== Arabinose ==

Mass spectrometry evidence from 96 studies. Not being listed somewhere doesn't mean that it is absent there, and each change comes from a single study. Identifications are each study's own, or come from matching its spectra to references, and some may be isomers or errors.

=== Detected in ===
  blood plasma (Homo sapiens); 12 studies
  blood serum (Mus musculus); 9 studies
  liver (Mus musculus); 7 studies
  urine (Homo sapiens); 4 studies
  blood serum (Homo sapiens); 4 studies
  blood plasma (Mus musculus); 3 studies
  cecal contents (Mus musculus); 3 studies
  skeletal muscle (Bos taurus); 2 studies
  feces (Homo sapiens); 2 studies
  embryo (Hordeum vulgare); 2 studies
  leaf (Lactuca sativa); 2 studies
  feces (Mus musculus); 2 studies
  lung (Mus musculus); 2 studies
  kidney (Mus musculus); 2 studies
  cultured cells (Acinetobacter johnsonii); 1 study
  cultured cells (Acinetobacter radioresistens); 1 study
  mature leaf (Amaranthus caudatus); 1 study
  root (Amaranthus caudatus); 1 study
  young leaf (Amaranthus caudatus); 1 study
  shoot (Arabidopsis thaliana); 1 study
  leaf (Arabidopsis thaliana); 1 study
  seedling shoots (Arabidopsis thaliana); 1 study
  cultured cells (Bacillus subtilis); 1 study
  edible part (Beta vulgaris); 1 study
  hypocotyl explant (Brassica napus); 1 study
  leaf (Brassica nigra); 1 study
  cultured cells (Candida albicans); 1 study
  mother bulb (Corydalis yanhusuo); 1 study
  son bulb (Corydalis yanhusuo); 1 study
  brain (Danio rerio); 1 study
  eye (Danio rerio); 1 study
  fin (Danio rerio); 1 study
  heart (Danio rerio); 1 study
  intestine (Danio rerio); 1 study
  liver (Danio rerio); 1 study
  muscle (Danio rerio); 1 study
  blood serum (Danio rerio); 1 study
  edible part (Daucus carota); 1 study
  scalp (Homo sapiens); 1 study
  glioblastoma stem cells (Homo sapiens); 1 study
  saliva (Homo sapiens); 1 study
  keratinocytes (Homo sapiens); 1 study
  melanoma cells (Homo sapiens); 1 study
  blood serum (Homo sapiens with Plasmodium falciparum); 1 study
  jejunum lumen (Homo sapiens); 1 study
  colorectal cancer cells (Homo sapiens); 1 study
  cerebrospinal fluid (Homo sapiens); 1 study
  blood (Homo sapiens); 1 study
  HEK293T cells (Homo sapiens); 1 study
  seed (Lens culinaris); 1 study
  brain (Mus musculus); 1 study
  hindbrain (Mus musculus); 1 study
  cecal contents (Mus musculus with Clostridioides difficile); 1 study
  cecal contents (Mus musculus with Bacteroides thetaiotaomicron with Clostridium sporogenes with Escherichia coli); 1 study
  cecal contents (Mus musculus with Bacteroides thetaiotaomicron with Clostridium sporogenes with Escherichia coli with Clostridioides difficile); 1 study
  cecal contents (Mus musculus with Bacteroides thetaiotaomicron with Collinsella aerofaciens with Eubacterium rectale with Parabacteroides distasonis with Edwardsiella tarda); 1 study
  cecal contents (Mus musculus with Bacteroides thetaiotaomicron with Collinsella aerofaciens with Eubacterium rectale with Parabacteroides distasonis with Edwardsiella tarda with Clostridium sporogenes); 1 study
  cecal contents (Mus musculus with Bacteroides thetaiotaomicron); 1 study
  cecal contents (Mus musculus with Clostridium sporogenes); 1 study
  cecal contents (Mus musculus with Anaerostipes sp.); 1 study
  cecal contents (Mus musculus with Citrobacter portucalensis); 1 study
  feces (Mus musculus with Bacteroides thetaiotaomicron with Collinsella aerofaciens with Eubacterium rectale with Parabacteroides distasonis with Edwardsiella tarda); 1 study
  feces (Mus musculus with Bacteroides thetaiotaomicron with Collinsella aerofaciens with Eubacterium rectale with Parabacteroides distasonis with Edwardsiella tarda with Clostridium sporogenes); 1 study
  feces (Mus musculus with Bacteroides thetaiotaomicron); 1 study
  feces (Mus musculus with Clostridium sporogenes); 1 study
  feces (Mus musculus with Anaerostipes sp.); 1 study
  feces (Mus musculus with Citrobacter portucalensis); 1 study
  urine (Mus musculus); 1 study
  urine (Mus musculus with Bacteroides thetaiotaomicron with Collinsella aerofaciens with Eubacterium rectale with Parabacteroides distasonis with Edwardsiella tarda); 1 study
  urine (Mus musculus with Bacteroides thetaiotaomicron with Collinsella aerofaciens with Eubacterium rectale with Parabacteroides distasonis with Edwardsiella tarda with Clostridium sporogenes); 1 study
  urine (Mus musculus with Bacteroides thetaiotaomicron); 1 study
  urine (Mus musculus with Clostridium sporogenes); 1 study
  urine (Mus musculus with Anaerostipes sp.); 1 study
  urine (Mus musculus with Citrobacter portucalensis); 1 study
  blood plasma (Mus musculus with Plasmodium chabaudi); 1 study
  cecum (Mus musculus); 1 study
  colon contents (Mus musculus); 1 study
  colon mucosa (Mus musculus); 1 study
  extensor digitorum longus muscle (Mus musculus); 1 study
  soleus muscle (Mus musculus); 1 study
  spleen (Mus musculus); 1 study
  leaf (Nicotiana tabacum); 1 study
  leaf (Nicotiana tabacum with Cucumber mosaic virus); 1 study
  edible part (Olea europaea); 1 study
  leaf (Oryza sativa); 1 study
  grain (Oryza sativa); 1 study
  whole plant (Oryza sativa); 1 study
  rumen fluid (Ovis aries); 1 study
  leaf (Panicum maximum); 1 study
  edible part (Phaseolus vulgaris); 1 study
  fruit (Phoenix dactylifera); 1 study
  leaf (Populus tremula x Populus tremuloides); 1 study
  acorn (Quercus ilex); 1 study
  root (Quercus ilex); 1 study
  liver (Rattus norvegicus); 1 study
  hippocampus (Rattus norvegicus); 1 study
  ovary (Solanum lycopersicum); 1 study
  edible part (Spinacia oleracea); 1 study
  feces (Sus scrofa); 1 study
  feces (Sus scrofa with Escherichia coli); 1 study
  seed (Vigna unguiculata); 1 study
  wine (Vitis vinifera); 1 study
  edible part (Zea mays); 1 study
  leaf (Zea mays); 1 study
  kernel (Zea mays); 1 study
  feces (microbial community with Homo sapiens); 1 study

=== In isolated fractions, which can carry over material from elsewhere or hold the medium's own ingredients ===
  cultured cells, culture medium (Acinetobacter johnsonii); 1 study
  cultured cells, culture medium (Acinetobacter radioresistens); 1 study
  leaf, apoplastic fluid (Arabidopsis thaliana); 1 study
  cultured cells, culture medium (Escherichia coli); 1 study
  reactor water, culture medium (microbial community); 1 study

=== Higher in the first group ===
  blood plasma of healthy adults with overweight or obesity; high-dose glucagon vs placebo, both at 71 h of infusion: 4.2x (n=10)
  plasma of female NZO/HILtJ mice; Plasmodium chabaudi infection vs uninfected: 1.9x (n=10)
  cecal contents of adult male Swiss Webster mice; Clostridium sporogenes mono-colonization vs germ-free: 1.6x (n=4)
  luminal contents of the cecum of C57BL/6 mice; amoxicillin vs vehicle: 5.5x (n=6)
  luminal contents of the colon of C57BL/6 mice; amoxicillin vs vehicle: 3.8x (n=5)
  kidney cortex of male Sprague Dawley rats; severe hyperglycemia (streptozotocin diabetes, standard insulin) vs non-diabetic control: 1.9x (n=12)
  leaves of in vitro cultured hybrid aspen T89 shoots; 2.0% PEG6000 vs no PEG6000 in wild type: 1.5x (n=5)
  leaves of in vitro cultured hybrid aspen T89 shoots; 2.0% PEG6000 vs no PEG6000 in AtGolS2 line 14: 1.7x (n=5)
  lung of adult male C57BL/6 mice; ischemic acute kidney injury (24 h) vs sham surgery (24 h): 3.5x (n=10)
  lung of adult male C57BL/6 mice; ischemic acute kidney injury (7 days) vs sham surgery (7 days): 2.3x (n=6)
  roots of hydroponically grown Amaranthus caudatus plants; zinc sulfate (300 µmol/L, 1 week) vs untreated: 2x (n=3)
  seeds of cowpea (Vigna unguiculata); soaked 5 h vs control (unsoaked) seeds: 1.5x (n=3)
  seeds of cowpea (Vigna unguiculata); germinated 24 h (30 °C, 6 h light, 110% water) vs soaked 5 h: 1.6x (n=3)
  seeds of cowpea (Vigna unguiculata); 35 °C vs 25 °C germination, both dark and 80% water: 2.7x (n=3)
  cooked pectoralis profundus muscle of Black Angus cattle; pasture-finished vs grain-finished: 2x (n=17)
  son bulbs of field-grown Corydalis yanhusuo; maturity period vs expansion period: 2.7x (n=3)
  spleen of male C57BL/6J mice; old vs young mice, both injected with PBS: 1.5x (n=4)

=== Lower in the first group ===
  serum of adult male mice; 24 h fasted vs fed, both saline-treated: 1.5x (n=4)
  cecal content of cefoperazone-treated adult C57BL/6 mice; 30 h after C. difficile challenge vs before challenge: 2.9x (n=7)
  cecal contents of adult male Swiss Webster mice; conventional microbiota vs germ-free: 5.9x (n=3)
  caecal contents of adult male conventional C57BL/6J mice; restraint stress (collected immediately) vs naive: 2.1x (n=7)
  caecal contents of adult male conventional C57BL/6J mice; restraint stress (collected 45 min later) vs naive: 2.3x (n=7)
  caecal contents of adult male colonized germ-free C57BL/6J mice; restraint stress (collected 45 min later) vs naive: 2.8x (n=7)
  Bacillus subtilis mneP mneS mutant cells grown in LB; 0.15 mM MnCl2 vs untreated: 3.1x (n=3)
  Bacillus subtilis yqgC sodA double mutant cells grown in LB; 0.15 mM MnCl2 vs untreated: 4.4x (n=3)
  Bacillus subtilis yqgC sodA double mutant cells grown in LB vs Bacillus subtilis CU1065 cells grown in LB; yqgC sodA mutant vs wild type, both with 0.15 mM MnCl2: 2.7x (n=3)
  Bacillus subtilis CU1065 cells grown in LB; 0.15 mM MnCl2 for 60 min vs untreated, mneP mneS deletion: 2.4x (n=3)
  Bacillus subtilis CU1065 cells grown in LB; 0.15 mM MnCl2 for 60 min vs untreated, yqgC sodA deletion: 2.2x (n=3)
  feces of adult male Swiss Webster mice; conventional microbiota vs germ-free: 11x (n=3)
  human HEK293T cells; SDHB knockout vs wild type: 1.5x (n=6)
  human HEK293T cells; UQCRC1 knockout vs wild type: 1.7x (n=6)
  kidney cortex of male Sprague Dawley rats; moderate hyperglycemia (intensive insulin) vs severe hyperglycemia (standard insulin) in streptozotocin diabetes: 1.5x (n=12)
  leaves of 4-week-old Brassica nigra plants; methyl jasmonate vs mock-sprayed control: 1.6x (n=10)
  liver of female rats; involution day 4 vs lactation day 10: 1.7x (n=4)
  liver of female rats; involution day 6 vs lactation day 10: 1.6x (n=5)
  mother bulbs of field-grown Corydalis yanhusuo; maturity period vs expansion period: 2.3x (n=3)
  ovaries of Micro-Tom tomato plants; pollination vs no pollination at 2 days after anthesis, wild type: 1.7x (n=6)
  ovaries of Micro-Tom tomato plants; procera mutant vs wild type, 2 days after anthesis, no pollination: 2.3x (n=6)
  urine of adult male Swiss Webster mice; six-member bacterial community vs germ-free: 1.7x (n=3)

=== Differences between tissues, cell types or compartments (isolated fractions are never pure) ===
  Quercus ilex; leaf vs acorn: quantified only in Acorn (n=3)
  Corydalis yanhusuo; son bulb vs mother bulb, expansion period: 1.7x lower (n=3)
  Corydalis yanhusuo; son bulb vs mother bulb, maturity period: 3.5x higher (n=3)